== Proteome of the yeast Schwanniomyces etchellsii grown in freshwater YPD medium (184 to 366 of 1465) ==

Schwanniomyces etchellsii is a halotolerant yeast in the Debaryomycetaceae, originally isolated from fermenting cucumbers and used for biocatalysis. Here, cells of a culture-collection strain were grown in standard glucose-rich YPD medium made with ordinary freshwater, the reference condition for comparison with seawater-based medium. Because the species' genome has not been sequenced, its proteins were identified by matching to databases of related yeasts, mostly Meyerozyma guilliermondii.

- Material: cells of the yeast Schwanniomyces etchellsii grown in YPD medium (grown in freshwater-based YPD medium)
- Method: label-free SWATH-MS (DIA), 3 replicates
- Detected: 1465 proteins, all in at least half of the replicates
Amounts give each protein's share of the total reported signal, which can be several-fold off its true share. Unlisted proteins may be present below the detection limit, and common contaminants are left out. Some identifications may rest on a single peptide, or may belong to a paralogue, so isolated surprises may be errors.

184. PGUG_00829 (Reticulon-like protein) — 0.12%
185. PGUG_01408 (Lysine--tRNA ligase) — 0.11%
186. PGUG_05465 (Succinate dehydrogenase [ubiquinone] flavoprotein subunit, mitochondrial) — 0.11%
187. PGUG_03092 (ATP synthase subunit d, mitochondrial) — 0.11%
188. PGUG_04739 (60S ribosomal protein L13) — 0.11%
189. PGUG_02332 (60S ribosomal protein L29) — 0.11%
190. PGUG_01615 (Trehalose-6-phosphate synthase) — 0.11%
191. CANTEDRAFT_95124 (Ribosomal protein L32e) from Candida tenuis — 0.11%
192. PGUG_02239 (Uncharacterized protein) — 0.11%
193. PGUG_03415 (Lanosterol 14-alpha demethylase) — 0.11%
194. PGUG_00752 (PfkB domain-containing protein) — 0.11%
195. PGUG_00574 (Coatomer subunit alpha) — 0.11%
196. Cd36_11610 (60S ribosomal protein L27) from Candida dubliniensis — 0.11%
197. PGUG_02449 (Sphingolipid long chain base-responsive protein PIL1) — 0.11%
198. PGUG_01895 (tRNA-binding domain-containing protein) — 0.11%
199. PGUG_00585 (Heat shock protein 70) — 0.1%
200. PGUG_04889 (NAD(P)-bd_dom domain-containing protein) — 0.1%
201. PGUG_01137 (dynamin GTPase) — 0.1%
202. PGUG_01083 (Glutamine synthetase) — 0.1%
203. NCP1 (NADPH--cytochrome P450 reductase) — 0.1%
204. PGUG_02952 (Superoxide dismutase) — 0.1%
205. PGUG_02823 (Uncharacterized protein) — 0.099%
206. PGUG_02467 (12 kDa heat shock protein) — 0.099%
207. PGUG_05718 (Eukaryotic translation initiation factor 4E) — 0.097%
208. DI49_0561 (EFT1-like protein) from Saccharomyces eubayanus — 0.097%
209. PGUG_05702 (Vacuolar protein sorting-associated protein 1) — 0.097%
210. PGUG_02397 (J domain-containing protein) — 0.096%
211. PGUG_03757 (Pyruvate carboxylase) — 0.096%
212. CANTEDRAFT_125078 (Elongation factor Tu) from Candida tenuis — 0.096%
213. PGUG_00918 (Nucleoside diphosphate kinase) — 0.094%
214. DEHA2F21890g (Small ribosomal subunit protein RACK1) from Debaryomyces hansenii — 0.094%
215. MSY001_2351 (Ribosomal_S17_N domain-containing protein) from Malassezia sympodialis — 0.094%
216. PICST_86681 (Ribosomal protein L19) from Scheffersomyces stipitis — 0.094%
217. PGUG_02658 (Large ribosomal subunit protein uL6 alpha-beta domain-containing protein) — 0.094%
218. G210_4617 (Eukaryotic translation initiation factor 5A) from Candida maltosa — 0.093%
219. PGUG_00167 (Uncharacterized protein) — 0.093%
220. LELG_01411 (40S ribosomal protein S21) from Lodderomyces elongisporus — 0.092%
221. PGUG_03227 (ATP synthase subunit g, mitochondrial) — 0.092%
222. PGUG_03861 (GST C-terminal domain-containing protein) — 0.092%
223. PGUG_02623 (Uncharacterized protein) — 0.091%
224. PGUG_05286 (PKS_ER domain-containing protein) — 0.091%
225. PGUG_01035 (Cystathionine beta-synthase) — 0.091%
226. PGUG_02798 (60S ribosomal protein L30) — 0.09%
227. PGUG_02744 (60S ribosomal protein L27) — 0.09%
228. PGUG_03060 (M20_dimer domain-containing protein) — 0.089%
229. DEHA2E05104g (Large ribosomal subunit protein uL23) from Debaryomyces hansenii — 0.089%
230. PGUG_04936 (cAMP-dependent protein kinase regulatory subunit) — 0.088%
231. PGUG_05047 (PABS domain-containing protein) — 0.087%
232. PGUG_05136 (Aldo_ket_red domain-containing protein) — 0.087%
233. PGUG_04001 (Inosine-5'-monophosphate dehydrogenase) — 0.087%
234. PGUG_04127 (Valine--tRNA ligase, mitochondrial) — 0.086%
235. PGUG_03982 (Homoserine dehydrogenase) — 0.086%
236. DEHA2D02376g (Elongation factor 1-alpha) from Debaryomyces hansenii — 0.086%
237. PGUG_00881 (malate dehydrogenase (oxaloacetate-decarboxylating)) — 0.086%
238. PGUG_02634 (Clathrin heavy chain) — 0.086%
239. PGUG_04266 (UTP--glucose-1-phosphate uridylyltransferase) — 0.085%
240. PGUG_04871 (Acyl-CoA desaturase) — 0.085%
241. FKS1 (Beta-1,3-glucan synthase catalytic subunit 1) — 0.085%
242. PGUG_04243 (3-hydroxy-3-methylglutaryl coenzyme A synthase) — 0.085%
243. PGUG_03480 (Chorismate synthase) — 0.085%
244. PGUG_01321 (Protein phosphatase PP2A regulatory subunit A) — 0.084%
245. PGUG_05618 (Uncharacterized protein) — 0.084%
246. PGUG_00240 (Threonine synthase) — 0.084%
247. PGUG_01430 (leucine--tRNA ligase) — 0.083%
248. CANTEDRAFT_113224 (Ribosomal protein S4) from Candida tenuis — 0.083%
249. MPUL0B08320 (SSU ribosomal protein S4P) from Metschnikowia aff. — 0.083%
250. PGUG_01096 (WD_REPEATS_REGION domain-containing protein) — 0.082%
251. PGUG_00190 (Phospho-2-dehydro-3-deoxyheptonate aldolase) — 0.082%
252. PGUG_02078 (Aminotran_1_2 domain-containing protein) — 0.081%
253. PGUG_01788 (Aldo_ket_red domain-containing protein) — 0.081%
254. BRENAR_LOCUS2978 (DEKNAAC103237) from Brettanomyces naardenensis — 0.081%
255. PGUG_03409 (T-complex protein 1 subunit eta) — 0.081%
256. PGUG_04223 (pyridoxal 5'-phosphate synthase) — 0.081%
257. A1Q2_07217 (60S ribosomal protein L31) from Trichosporon asahii — 0.081%
258. MET3 (Sulfate adenylyltransferase) — 0.081%
259. PGUG_03203 (Carbohydrate kinase FGGY C-terminal domain-containing protein) — 0.08%
260. PGUG_02213 (RRM domain-containing protein) — 0.08%
261. PGUG_05346 (Cytochrome c domain-containing protein) — 0.08%
262. CORT_0A10720 (60S ribosomal protein L36) from Candida orthopsilosis — 0.08%
263. PGUG_02140 (Mitochondrial thiamine pyrophosphate carrier 1) — 0.079%
264. PGUG_02540 (Malate dehydrogenase) — 0.078%
265. MEU1 (S-methyl-5'-thioadenosine phosphorylase) — 0.078%
266. PGUG_04813 (Acetyl-coenzyme A synthetase) — 0.077%
267. PGUG_00563 (NAD(P)-bd_dom domain-containing protein) — 0.077%
268. PGUG_02391 (Actin-binding protein) — 0.077%
269. PGUG_01002 (cystathionine gamma-lyase) — 0.076%
270. JCM33374_g3108 (Uncharacterized protein) from Metschnikowia sp. JCM 33374 — 0.076%
271. PGUG_04321 (Glyco_transf_20 domain-containing protein) — 0.076%
272. PGUG_03433 (Fimbrin) — 0.075%
273. PGUG_00791 (TOM70) — 0.074%
274. DEHA2D15994g (DEHA2D15994p) from Debaryomyces hansenii — 0.074%
275. PGUG_01683 (AA_TRNA_LIGASE_II domain-containing protein) — 0.073%
276. PGUG_02212 (Ribosomal_L7Ae domain-containing protein) — 0.073%
277. PGUG_03985 (SOR_SNZ domain-containing protein) — 0.073%
278. PGUG_04324 (Translation initiation factor RLI1) — 0.072%
279. PGUG_02968 (Thioredoxin) — 0.072%
280. PGUG_01526 (Autophagy-related protein 33) — 0.072%
281. PGUG_04145 (Peptidase A1 domain-containing protein) — 0.072%
282. ALA1 (Alanine--tRNA ligase) — 0.072%
283. PGUG_00793 (Peptidylprolyl isomerase) — 0.071%
284. PGUG_02657 (Peroxidase) — 0.071%
285. PGUG_01574 (Single-stranded DNA-binding protein) — 0.071%
286. PGUG_04678 (Translocase of outer membrane 40 kDa subunit) — 0.071%
287. PGUG_03970 (Mannose-1-phosphate guanyltransferase) — 0.07%
288. PGUG_01325 (Flavodoxin-like domain-containing protein) — 0.07%
289. PGUG_04024 (Aminotran_5 domain-containing protein) — 0.069%
290. PGUG_00989 (60S ribosomal protein L33-A) — 0.068%
291. PGUG_01593 (Uncharacterized protein) — 0.068%
292. PGUG_04429 (Dolichol-phosphate mannosyltransferase subunit 1) — 0.068%
293. PGUG_03389 (STI1 domain-containing protein) — 0.068%
294. PGUG_01182 (AA_TRNA_LIGASE_II domain-containing protein) — 0.067%
295. PGUG_02716 (DAHP_synth_1 domain-containing protein) — 0.066%
296. PGUG_03470 (Clp R domain-containing protein) — 0.065%
297. PGUG_05105 (60S ribosomal protein L23) — 0.065%
298. PGUG_03467 (Long-chain-alcohol oxidase) — 0.065%
299. PGUG_03074 (CTP synthase) — 0.064%
300. PGUG_04349 (T-complex protein 1 subunit zeta) — 0.064%
301. PGUG_01289 (Phosphoglycerate mutase) — 0.064%
302. PGUG_01621 (Vacuolar proton pump subunit B) — 0.063%
303. PGUG_01875 (Glutamine amidotransferase type-1 domain-containing protein) — 0.063%
304. PGUG_04072 (6-phosphogluconolactonase-like protein) — 0.063%
305. PGUG_01189 (Cytochrome b2, mitochondrial) — 0.063%
306. PGUG_01341 (fumarate hydratase) — 0.063%
307. PGUG_00691 (Seryl-tRNA synthetase) — 0.062%
308. PGUG_01928 (Complex1_30kDa domain-containing protein) — 0.062%
309. CAJCM15448_11910 (Ca2+-dependent lipid-binding protein) from Candida auris — 0.062%
310. PGUG_03867 (Thioredoxin domain-containing protein) — 0.061%
311. PGUG_03331 (Glutathione reductase) — 0.061%
312. nad3 (NADH-ubiquinone oxidoreductase chain 3) — 0.061%
313. PGUG_01975 (Altered inheritance of mitochondria protein 19) — 0.061%
314. PGUG_00414 (glutamate--tRNA ligase) — 0.061%
315. PGUG_01420 (Homoaconitase, mitochondrial) — 0.061%
316. PGUG_01938 (40S ribosomal protein S29-A) — 0.061%
317. PGUG_03326 (sphingolipid C(9)-methyltransferase) — 0.061%
318. PGUG_02384 (Nuclear segregation protein BFR1) — 0.06%
319. PGUG_05295 (phosphoglucomutase (alpha-D-glucose-1,6-bisphosphate-dependent)) — 0.06%
320. PGUG_02547 (10 kDa heat shock protein, mitochondrial) — 0.06%
321. PGUG_04125 (Cation-transporting ATPase) — 0.059%
322. PGUG_00307 (Citrate synthase) — 0.059%
323. PGUG_00730 (Semialdhyde_dh domain-containing protein) — 0.059%
324. PGUG_04263 (Mitochondrial fission process protein 1) — 0.059%
325. PGUG_00316 (ATP synthase subunit gamma) — 0.059%
326. PGUG_05238 (Proliferating cell nuclear antigen) — 0.058%
327. PGUG_05245 (HMG box domain-containing protein) — 0.058%
328. PGUG_05134 (Uncharacterized protein) — 0.058%
329. TRP5 (Tryptophan synthase) — 0.057%
330. PGUG_00667 (Vacuolar aminopeptidase I) — 0.057%
331. PGUG_01592 (Inorganic phosphate transporter PHO88) — 0.057%
332. PGUG_01634 (Uncharacterized protein) — 0.057%
333. PGUG_04868 (Glycine cleavage system P protein) — 0.057%
334. PGUG_00428 (Ferrochelatase) — 0.057%
335. PGUG_01467 (Farnesyl pyrophosphate synthase) — 0.057%
336. CANTEDRAFT_115258 (60S ribosomal protein L7) from Candida tenuis — 0.057%
337. PGUG_04641 (NADH-ubiquinone oxidoreductase 21.3 kDa subunit) — 0.056%
338. PGUG_00816 (V-type proton ATPase subunit E) — 0.056%
339. PGUG_05443 (NADH-ubiquinone oxidoreductase) — 0.055%
340. PGUG_05038 (Heat shock protein 78, mitochondrial) — 0.055%
341. PGUG_03973 (FBPase domain-containing protein) — 0.055%
342. RPS1 (40S ribosomal protein S1) from Brettanomyces naardenensis — 0.055%
343. PGUG_03146 (Iso_dh domain-containing protein) — 0.055%
344. KAR2 (DnaK/HSP70/ BiP family ATPase and chaperone) from Scheffersomyces stipitis — 0.055%
345. PGUG_05710 (CRAL-TRIO domain-containing protein) — 0.055%
346. PGUG_01967 (CCT-beta) — 0.054%
347. CLUG_03695 (Phosphoglycerate kinase) from Clavispora lusitaniae — 0.054%
348. PGUG_04815 (Septin-type G domain-containing protein) — 0.053%
349. PGUG_03214 (26S proteasome regulatory subunit RPN1) — 0.053%
350. PGUG_04651 (Protein DCG1) — 0.053%
351. PGUG_01426 (Pribosyltran domain-containing protein) — 0.053%
352. PGUG_00237 (Coatomer subunit gamma) — 0.053%
353. PGUG_05379 (BAR domain-containing protein) — 0.053%
354. PGUG_03327 (Malate synthase) — 0.052%
355. PGUG_03043 (methionine--tRNA ligase) — 0.052%
356. PGUG_02853 (NADH-ubiquinone oxidoreductase 21 kDa subunit) — 0.052%
357. PGUG_02119 (PCI domain-containing protein) — 0.052%
358. PGUG_05764 (PKS_ER domain-containing protein) — 0.052%
359. PGUG_01529 (Acetohydroxy-acid reductoisomerase) — 0.052%
360. PGUG_00748 (Dipeptidyl peptidase 3) — 0.052%
361. PGUG_02433 (Pyr_redox_2 domain-containing protein) — 0.052%
362. PGUG_05096 (Dolichyl-phosphate-mannose--protein mannosyltransferase) — 0.052%
363. PGUG_03809 (Fes1 domain-containing protein) — 0.052%
364. PGUG_02386 (glucan 1,3-beta-glucosidase) — 0.051%
365. PGUG_02134 (Mannose-6-phosphate isomerase) — 0.051%
366. PGUG_00436 (T-complex protein 1 subunit epsilon) — 0.051%